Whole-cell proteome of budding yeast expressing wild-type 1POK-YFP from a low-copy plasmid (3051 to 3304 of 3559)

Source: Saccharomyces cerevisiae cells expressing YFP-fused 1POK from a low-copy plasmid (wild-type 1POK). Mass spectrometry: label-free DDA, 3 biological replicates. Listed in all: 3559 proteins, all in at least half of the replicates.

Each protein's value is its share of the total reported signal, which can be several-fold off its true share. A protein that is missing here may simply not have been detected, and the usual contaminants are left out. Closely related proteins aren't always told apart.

| gene | protein | amount (ppm) | detected in |
| --- | --- | --- | --- |
| PGC1 | Phosphatidylglycerol phospholipase C | 18 | 3/3 |
| NMA2 | Nicotinamide/nicotinic acid mononucleotide adenylyltransferase 2 | 18 | 3/3 |
| UBC8 | Ubiquitin-conjugating enzyme E2-24 kDa | 18 | 3/3 |
| ENA1 | Sodium/potassium exporting P-type ATPase 1 | 17 | 3/3 |
| SGF29 | SAGA complex subunit SGF29 | 17 | 3/3 |
| ATG4 | Cysteine protease ATG4 | 17 | 3/3 |
| MCM16 | Inner kinetochore subunit MCM16 | 17 | 3/3 |
| YEH2 | Sterol esterase 2 | 17 | 3/3 |
| ATG8 | Autophagy-related protein 8 | 17 | 3/3 |
| SMK1 | Sporulation-specific mitogen-activated protein kinase SMK1 | 17 | 3/3 |
| COX17 | Cytochrome c oxidase copper chaperone | 17 | 3/3 |
| UME6 | Transcriptional regulatory protein UME6 | 17 | 3/3 |
| DCG1 | Protein DCG1 | 17 | 3/3 |
| TRS20 | Trafficking protein particle complex subunit 20 | 17 | 3/3 |
| CWC27 | Peptidyl-prolyl isomerase CWC27 | 17 | 3/3 |
| VIR1 | Protein virilizer | 17 | 3/3 |
| DSS4 | Protein DSS4 | 17 | 3/3 |
| RCN1 | Calcipressin-like protein | 17 | 3/3 |
| SWP82 | SWI/SNF global transcription activator complex subunit SWP82 | 17 | 3/3 |
| AIM18 | Altered inheritance of mitochondria protein 18, mitochondrial | 17 | 3/3 |
| MCT1 | Malonyl CoA-acyl carrier protein transacylase, mitochondrial | 17 | 3/3 |
| PMC1 | Calcium-transporting ATPase 2 | 17 | 3/3 |
| ATP19 | ATP synthase subunit K, mitochondrial | 17 | 3/3 |
| PEX17 | Peroxisomal membrane protein PEX17 | 17 | 3/3 |
| KAR5 | Nuclear fusion protein KAR5 | 17 | 3/3 |
| RGI1 | Respiratory growth induced protein 1 | 17 | 3/3 |
| MNL1 | ER degradation-enhancing alpha-mannosidase-like protein 1 | 17 | 3/3 |
| EAF5 | Chromatin modification-related protein EAF5 | 17 | 3/3 |
| LDH1 | Lipid droplet hydrolase 1 | 17 | 3/3 |
| IFH1 | Protein IFH1 | 17 | 3/3 |
| SYC1 | Protein SYC1 | 17 | 3/3 |
| IWR1 | RNA polymerase II nuclear localization protein IWR1 | 17 | 3/3 |
| AVT4 | Vacuolar amino acid transporter 4 | 16 | 3/3 |
| YLF2 | Obg-like ATPase homolog | 16 | 3/3 |
| ERP5 | Protein ERP5 | 16 | 3/3 |
| TIM22 | Mitochondrial import inner membrane translocase subunit TIM22 | 16 | 3/3 |
| RTG1 | Retrograde regulation protein 1 | 16 | 3/3 |
| PTM1 | Membrane protein PTM1 | 16 | 3/3 |
| YGL185C | Putative 2-hydroxyacid dehydrogenase YGL185C | 16 | 3/3 |
| COA3 | Cytochrome c oxidase assembly factor 3, mitochondrial | 16 | 3/3 |
| PFF1 | Vacuolar membrane protease | 16 | 3/3 |
| KIP3 | Kinesin-like protein KIP3 | 16 | 3/3 |
| MPC1 | Mitochondrial pyruvate carrier 1 | 16 | 3/3 |
| LCB5 | Sphingoid long chain base kinase 5 | 16 | 3/3 |
| SKN7 | Transcription factor SKN7 | 16 | 3/3 |
| MIL1 | Probable lipase MIL1 | 16 | 3/3 |
| KTR7 | Probable mannosyltransferase KTR7 | 16 | 3/3 |
| HIP1 | Histidine permease | 16 | 3/3 |
| LDO45 | Lipid droplet organization protein LDO45 | 16 | 3/3 |
| POP8 | Ribonucleases P/MRP protein subunit POP8 | 16 | 3/3 |
| NCR1 | NPC intracellular sterol transporter 1-related protein 1 | 16 | 3/3 |
| CPD1 | 2',3'-cyclic-nucleotide 3'-phosphodiesterase | 16 | 3/3 |
| ECM19 | Protein ECM19 | 16 | 3/3 |
| MMT2 | Mitochondrial metal transporter 2 | 16 | 3/3 |
| YVC1 | Calcium channel YVC1 | 16 | 3/3 |
| SRB6 | Mediator of RNA polymerase II transcription subunit 22 | 16 | 3/3 |
| MDS3 | Negative regulator of sporulation MDS3 | 16 | 3/3 |
| COX14 | Cytochrome c oxidase assembly protein COX14 | 16 | 3/3 |
| TAT1 | Valine/tyrosine/tryptophan amino-acid permease 1 | 16 | 3/3 |
| NAT2 | Putative N-terminal acetyltransferase 2 | 16 | 3/3 |
| OPY2 | Protein OPY2 | 16 | 3/3 |
| PPZ2 | Serine/threonine-protein phosphatase PP-Z2 | 16 | 3/3 |
| RHB1 | GTP-binding protein RHB1 | 16 | 3/3 |
| MET4 | Transcriptional activator of sulfur metabolism MET4 | 16 | 3/3 |
| TY1A-DR3 | Transposon Ty1-DR3 Gag polyprotein | 16 | 3/3 |
| TY2B-LR1 | Transposon Ty2-LR1 Gag-Pol polyprotein | 15 | 2/3 |
| HFI1 | SAGA complex subunit HFI1 | 15 | 3/3 |
| PLP1 | Phosducin-like protein 1 | 15 | 3/3 |
| CYB5 | Cytochrome b5 | 15 | 3/3 |
| YOR304C-A | Uncharacterized protein YOR304C-A | 15 | 3/3 |
| REX3 | RNA exonuclease 3 | 15 | 3/3 |
| PCL6 | PHO85 cyclin-6 | 15 | 3/3 |
| MSY1 | Tyrosine--tRNA ligase, mitochondrial | 15 | 3/3 |
| ATP10 | Mitochondrial ATPase complex subunit ATP10 | 15 | 3/3 |
| LIP2 | Octanoyltransferase, mitochondrial | 15 | 3/3 |
| SMX2 | Small nuclear ribonucleoprotein G | 15 | 3/3 |
| MSL1 | U2 small nuclear ribonucleoprotein B'' | 15 | 3/3 |
| HAA1 | Transcriptional activator HAA1 | 15 | 3/3 |
| GLG2 | Glycogenin-2 | 15 | 3/3 |
| RNH203 | Ribonuclease H2 subunit C | 15 | 3/3 |
| PRP45 | Pre-mRNA-processing protein 45 | 15 | 3/3 |
| TRR2 | Thioredoxin reductase 2, mitochondrial | 15 | 3/3 |
| MET8 | Siroheme biosynthesis protein MET8 | 15 | 3/3 |
| THP3 | Protein THP3 | 15 | 3/3 |
| JNM1 | Nuclear migration protein JNM1 | 15 | 3/3 |
| BPH1 | Beige protein homolog 1 | 15 | 3/3 |
| NPP1 | Ectonucleotide pyrophosphatase/phosphodiesterase 1 | 15 | 3/3 |
| YMR102C | WD repeat-containing protein YMR102C | 15 | 3/3 |
| INA17 | Inner membrane assembly complex subunit 17 | 15 | 3/3 |
| REF2 | RNA end formation protein 2 | 15 | 3/3 |
| SNN1 | Biogenesis of lysosome-related organelles complex 1 subunit SNN1 | 15 | 3/3 |
| VTH1 | VPS10 homolog 1 | 15 | 3/3 |
| KEX2 | Kexin | 15 | 3/3 |
| GPG1 | Heterotrimeric G protein gamma subunit GPG1 | 15 | 3/3 |
| MRS4 | Mitochondrial RNA-splicing protein MRS4 | 15 | 3/3 |
| ELO3 | Fatty acid elongase 3 | 15 | 3/3 |
| EGT2 | Protein EGT2 | 15 | 3/3 |
| PSY2 | Serine/threonine-protein phosphatase 4 regulatory subunit 3 | 15 | 3/3 |
| NKP2 | Inner kinetochore subunit NKP2 | 15 | 3/3 |
| YDR262W | FAS1 domain-containing protein YDR262W | 15 | 3/3 |
| AIM14 | Probable metalloreductase AIM14 | 15 | 3/3 |
| SLS1 | Sigma-like sequence protein 1, mitochondrial | 15 | 3/3 |
| RTS2 | Zinc finger protein RTS2 | 15 | 3/3 |
| TSR3 | 18S rRNA aminocarboxypropyltransferase | 15 | 3/3 |
| EMC3 | ER membrane protein complex subunit 3 | 15 | 3/3 |
| SFT2 | Protein transport protein SFT2 | 15 | 3/3 |
| NHA1 | Na(+)/H(+) antiporter | 15 | 3/3 |
| SAF1 | SCF-associated factor 1 | 15 | 3/3 |
| EAF6 | Chromatin modification-related protein EAF6 | 15 | 3/3 |
| GID7 | GID complex subunit 7 | 15 | 3/3 |
| QCR8 | Cytochrome b-c1 complex subunit 8, mitochondrial | 15 | 3/3 |
| SSF1 | Ribosome biogenesis protein SSF1 | 15 | 3/3 |
| ORM1 | Protein ORM1 | 15 | 3/3 |
| HIT1 | Protein HIT1 | 15 | 3/3 |
| RCR2 | Protein RCR2 | 15 | 3/3 |
| YPR098C | Uncharacterized mitochondrial outer membrane protein YPR098C | 15 | 3/3 |
| SPP1 | COMPASS component SPP1 | 15 | 3/3 |
| CIA1 | Cytosolic iron-sulfur protein assembly protein 1 | 15 | 3/3 |
| FOB1 | DNA replication fork-blocking protein FOB1 | 14 | 3/3 |
| APQ12 | Nuclear membrane organization protein APQ12 | 14 | 3/3 |
| GSC2 | 1,3-beta-glucan synthase component GSC2 | 14 | 3/3 |
| SAM3 | S-adenosylmethionine permease SAM3 | 14 | 3/3 |
| AIM25 | Altered inheritance rate of mitochondria protein 25 | 14 | 3/3 |
| CYT2 | Holocytochrome-c1 synthase | 14 | 3/3 |
| MRP49 | Large ribosomal subunit protein mL61 | 14 | 3/3 |
| FUB1 | Silencing boundary-establishment protein FUB1 | 14 | 3/3 |
| PET494 | COX3 mRNA-specific translational activator PET494 | 14 | 3/3 |
| RAD4 | DNA repair protein RAD4 | 14 | 3/3 |
| YBL081W | Uncharacterized protein YBL081W | 14 | 3/3 |
| RAV2 | Regulator of V-ATPase in vacuolar membrane protein 2 | 14 | 3/3 |
| YNL050C | Uncharacterized protein YNL050C | 14 | 3/3 |
| CAC2 | Chromatin assembly factor 1 subunit B | 14 | 3/3 |
| APM2 | Adaptin medium chain homolog APM2 | 14 | 3/3 |
| DLS1 | Protein DLS1 | 14 | 3/3 |
| YBR071W | Uncharacterized protein YBR071W | 14 | 3/3 |
| ATG3 | Autophagy-related protein 3 | 14 | 3/3 |
| VAC7 | Vacuolar segregation protein 7 | 14 | 3/3 |
| KIN4 | Serine/threonine-protein kinase KIN4 | 14 | 3/3 |
| SIR3 | Regulatory protein SIR3 | 14 | 3/3 |
| AXL2 | Axial budding pattern protein 2 | 14 | 3/3 |
| YML108W | Uncharacterized protein YML108W | 14 | 3/3 |
| VNX1 | Low affinity vacuolar monovalent cation/H(+) antiporter | 14 | 3/3 |
| MVB12 | Multivesicular body sorting factor 12 | 14 | 3/3 |
| TIM12 | Mitochondrial import inner membrane translocase subunit TIM12 | 14 | 3/3 |
| GUF1 | Translation factor GUF1, mitochondrial | 14 | 3/3 |
| YIH1 | Protein IMPACT homolog | 14 | 3/3 |
| PDE1 | 3',5'-cyclic-nucleotide phosphodiesterase 1 | 14 | 3/3 |
| ORT1 | Mitochondrial ornithine transporter 1 | 14 | 3/3 |
| NSL1 | Kinetochore-associated protein NSL1 | 14 | 3/3 |
| RTP1 | RNA polymerase II assembly factor RTP1 | 14 | 3/3 |
| YGR117C | Uncharacterized protein YGR117C | 14 | 3/3 |
| PIN2 | [PSI+] induction protein 2 | 14 | 3/3 |
| YML131W | Uncharacterized membrane protein YML131W | 13 | 3/3 |
| PRM9 | Pheromone-regulated membrane protein 9 | 13 | 3/3 |
| INA22 | Inner membrane assembly complex subunit 22 | 13 | 3/3 |
| ERP3 | Protein ERP3 | 13 | 3/3 |
| URH1 | Uridine nucleosidase | 13 | 3/3 |
| RMD8 | Sporulation protein RMD8 | 13 | 3/3 |
| RMR1 | Reduced meiotic recombination protein 1 | 13 | 3/3 |
| HOS2 | Probable histone deacetylase HOS2 | 13 | 3/3 |
| DIP5 | Dicarboxylic amino acid permease | 13 | 3/3 |
| PSF3 | DNA replication complex GINS protein PSF3 | 13 | 3/3 |
| MET31 | Transcriptional regulator MET31 | 13 | 3/3 |
| TAZ1 | Tafazzin | 13 | 3/3 |
| GLG1 | Glycogenin-1 | 13 | 3/3 |
| SDH3 | Succinate dehydrogenase [ubiquinone] cytochrome b subunit, mitochondrial | 13 | 3/3 |
| CWC23 | Pre-mRNA-splicing factor CWC23 | 13 | 3/3 |
| INO4 | Protein INO4 | 13 | 3/3 |
| CTK3 | CTD kinase subunit gamma | 13 | 3/3 |
| GAT1 | Transcriptional regulatory protein GAT1 | 13 | 3/3 |
| DPP1 | Diacylglycerol pyrophosphate phosphatase 1 | 13 | 3/3 |
| SNU56 | 56 kDa U1 small nuclear ribonucleoprotein component | 13 | 3/3 |
| COT1 | Vacuolar zinc transporter COT1 | 13 | 3/3 |
| SWI4 | Regulatory protein SWI4 | 13 | 3/3 |
| LAS1 | Protein LAS1 | 13 | 3/3 |
| NIT2 | Deaminated glutathione amidase | 13 | 3/3 |
| TOS7 | Uncharacterized membrane protein TOS7 | 13 | 3/3 |
| AIM3 | Altered inheritance of mitochondria protein 3 | 13 | 3/3 |
| MMM1 | Maintenance of mitochondrial morphology protein 1 | 13 | 3/3 |
| ALG11 | GDP-Man:Man(3)GlcNAc(2)-PP-Dol alpha-1,2-mannosyltransferase | 13 | 3/3 |
| PUN1 | Protein PUN1 | 13 | 3/3 |
| SFL1 | Flocculation suppression protein | 13 | 3/3 |
| SAS5 | Something about silencing protein 5 | 13 | 3/3 |
| RPH1 | DNA damage-responsive transcriptional repressor RPH1 | 13 | 3/3 |
| SKO1 | CRE-binding bZIP protein SKO1 | 13 | 3/3 |
| SAD1 | Pre-mRNA-splicing factor SAD1 | 13 | 3/3 |
| SRX1 | Sulfiredoxin | 13 | 3/3 |
| FUN26 | Nucleoside transporter FUN26 | 13 | 3/3 |
| CBF2 | Centromere DNA-binding protein complex CBF3 subunit A | 13 | 3/3 |
| CUE3 | RQC trigger complex subunit CUE3 | 12 | 3/3 |
| SCW11 | Probable family 17 glucosidase SCW11 | 12 | 3/3 |
| RPS0B | Small ribosomal subunit protein uS2B | 12 | 3/3 |
| SWT1 | Transcriptional protein SWT1 | 12 | 3/3 |
| TFB5 | General transcription and DNA repair factor IIH subunit TFB5 | 12 | 3/3 |
| YSC84 | Protein YSC84 | 12 | 3/3 |
| AME1 | Inner kinetochore subunit AME1 | 12 | 3/3 |
| SPP2 | Pre-mRNA-splicing factor SPP2 | 12 | 3/3 |
| RMD1 | Sporulation protein RMD1 | 12 | 3/3 |
| RPL15B | Large ribosomal subunit protein eL15B | 12 | 3/3 |
| CSM3 | Chromosome segregation in meiosis protein 3 | 12 | 3/3 |
| VPS16 | Vacuolar protein sorting-associated protein 16 | 12 | 3/3 |
| RRT14 | Regulator of rDNA transcription protein 14 | 12 | 3/3 |
| FAR11 | Factor arrest protein 11 | 12 | 3/3 |
| FLC3 | Putative flavin carrier protein 3 | 12 | 3/3 |
| MTQ2 | eRF1 methyltransferase catalytic subunit MTQ2 | 12 | 3/3 |
| YBR126W-A | Uncharacterized protein YBR126W-A | 12 | 3/3 |
| SNA3 | Protein SNA3 | 12 | 3/3 |
| MHF1 | Inner kinetochore subunit MHF1 | 12 | 3/3 |
| TVP38 | Golgi apparatus membrane protein TVP38 | 12 | 3/3 |
| ERP6 | Protein ERP6 | 12 | 3/3 |
| RRT2 | Diphthine methyltransferase | 12 | 3/3 |
| YDR381C-A | Uncharacterized mitochondrial outer membrane protein YDR381C-A | 12 | 3/3 |
| YNL058C | Vacuolar membrane protein YNL058C | 12 | 3/3 |
| YCK3 | Casein kinase I homolog 3 | 12 | 3/3 |
| LYP1 | Lysine-specific permease | 12 | 3/3 |
| SRL2 | Protein SRL2 | 12 | 3/3 |
| HSK3 | DASH complex subunit HSK3 | 12 | 3/3 |
| MSN2 | Zinc finger protein MSN2 | 12 | 3/3 |
| GDH3 | NADP-specific glutamate dehydrogenase 2 | 12 | 3/3 |
| TMA23 | Protein TMA23 | 12 | 3/3 |
| YGR122W | Uncharacterized protein YGR122W | 12 | 3/3 |
| BRF1 | Transcription factor IIIB 70 kDa subunit | 12 | 3/3 |
| BOL3 | BolA-like protein 3 | 12 | 3/3 |
| RAD7 | DNA repair protein RAD7 | 12 | 3/3 |
| PGA1 | GPI mannosyltransferase 2 subunit PGA1 | 12 | 3/3 |
| HEM25 | Mitochondrial glycine transporter | 12 | 3/3 |
| YAK1 | Dual specificity protein kinase YAK1 | 12 | 3/3 |
| ROD1 | Protein ROD1 | 11 | 3/3 |
| CRZ1 | Transcriptional regulator CRZ1 | 11 | 3/3 |
| ARK1 | Actin-regulating kinase 1 | 11 | 3/3 |
| PLB2 | Lysophospholipase 2 | 11 | 3/3 |
| ATG38 | PtdIns3K complex I subunit atg38 | 11 | 3/3 |
| GYP6 | GTPase-activating protein GYP6 | 11 | 3/3 |
| POR2 | Non-selective voltage-gated ion channel 2 | 11 | 3/3 |
| XDJ1 | DnaJ protein homolog XDJ1 | 11 | 3/3 |
| SKS1 | Serine/threonine-protein kinase SKS1 | 11 | 3/3 |
| SEC20 | Protein transport protein SEC20 | 11 | 3/3 |
| SAY1 | Steryl acetyl hydrolase 1 | 11 | 3/3 |
| RHO4 | GTP-binding protein RHO4 | 11 | 3/3 |
| YJU2 | Splicing factor YJU2 | 11 | 3/3 |
| MPP6 | M-phase phosphoprotein 6 homolog | 11 | 3/3 |
| CDC45 | Cell division control protein 45 | 11 | 3/3 |
| CHS6 | Chitin biosynthesis protein CHS6 | 11 | 3/3 |
| FMP25 | Protein FMP25, mitochondrial | 11 | 3/3 |
| POP3 | Ribonucleases P/MRP protein subunit POP3 | 11 | 3/3 |
| IGD1 | Inhibitor of glycogen debranching 1 | 11 | 3/3 |
| ENV7 | Serine/threonine-protein kinase ENV7 | 11 | 3/3 |
| PRP6 | Pre-mRNA-splicing factor 6 | 11 | 3/3 |
| SPC29 | Spindle pole component 29 | 11 | 3/3 |
| OXR1 | Oxidation resistance protein 1 | 11 | 3/3 |
| DRN1 | CWF19-like protein DRN1 | 11 | 3/3 |
| YJL218W | Putative acetyltransferase YJL218W | 11 | 3/3 |
| IRC6 | Increased recombination centers protein 6 | 11 | 3/3 |
| CST26 | 2-acyl-1-lysophosphatidylinositol acyltransferase | 11 | 3/3 |